# U4/U6.U5 tri-snRNP-associated protein 1 (Sart1), Rattus norvegicus

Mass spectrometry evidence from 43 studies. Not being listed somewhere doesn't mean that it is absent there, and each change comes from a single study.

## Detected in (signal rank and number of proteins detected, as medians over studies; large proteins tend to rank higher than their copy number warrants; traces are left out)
R28 cells: rank 280 of 4200 (1 study)
heart primordium: rank 860 of 7200 (1 study)
primitive heart tube: rank 1200 of 7100 (1 study)
astrocytes: rank 1100 of 3700 (1 study)
INS-1 cells: rank 1300 of 5000 (1 study)
neurointermediate lobe of pituitary: rank 1600 of 7400 (2 studies, 1500 to 1700)
INS-1 832/13 cells: rank 1100 of 3200 (1 study)
INS-1E cells: rank 1500 of 6300 (2 studies, 1300 to 1800)
cardiomyocytes: rank 1500 of 4000 (3 studies, 830 to 1800)
atrial cardiomyocytes: rank 1600 of 4400 (1 study)
spleen: rank 1300 of 2600 (1 study)
heart: rank 1800 of 4200 (4 studies, 1300 to 3000)
NR8383 cells: rank 2400 of 6000 (1 study)
oligodendrocyte precursor cells: rank 1900 of 3400 (1 study)
glomerulus: rank 2600 of 6200 (1 study)
bone marrow mesenchymal stromal cells: rank 2800 of 7300 (1 study)
RCS cells: rank 1900 of 3400 (1 study)
PC12 cells: rank 2000 of 3600 (1 study)
lateral septum: rank 2200 of 3800 (1 study)
thymus: rank 2200 of 3800 (1 study)
cortical neurons: rank 2500 of 4700 (1 study)
liver: rank 2300 of 3800 (4 studies, 500 to 3800)
testis: rank 2500 of 4200 (2 studies, 1900 to 3100)
cerebellum molecular layer: rank 2700 of 5100 (1 study)
submandibular gland: rank 2600 of 4700 (1 study)
kidney: rank 3400 of 7600 (2 studies, 2300 to 4500)
spermatids: rank 2500 of 4200 (1 study)
spinal cord: rank 3200 of 6600 (3 studies, 600 to 3200)
cultured neuronal cells: rank 3200 of 6300 (1 study)
kidney tubules: rank 3100 of 5900 (1 study)
spermatocytes: rank 2700 of 4300 (1 study)
Sertoli cells: rank 2800 of 4400 (1 study)
right atrium: rank 3400 of 5700 (1 study)
hippocampus: rank 4200 of 8500 (2 studies, 3000 to 5300)
lung: rank 4000 of 7600 (2 studies, 3300 to 4600)
left atrium: rank 3700 of 5600 (1 study)
cerebellar white matter: rank 3400 of 4900 (1 study)
left ventricle: rank 3700 of 5400 (1 study)

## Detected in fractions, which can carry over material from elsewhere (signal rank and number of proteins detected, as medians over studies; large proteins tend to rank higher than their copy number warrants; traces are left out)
INS-1E cells, nucleus: rank 300 of 9300 (1 study)
INS-1E cells, membranes: rank 1800 of 9300 (1 study)

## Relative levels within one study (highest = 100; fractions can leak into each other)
fractions of INS-1E cells: nucleus 100, whole 8, membranes 8, cytoplasm 1

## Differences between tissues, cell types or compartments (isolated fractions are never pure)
cytoplasm vs total lysate — Rattus norvegicus INS-1E cells — 17x lower (n=3)
nucleus vs total lysate — Rattus norvegicus INS-1E cells — 11x higher (n=3)
right atrium vs right ventricle — heart tissue of rats — 2.2x higher (n=3)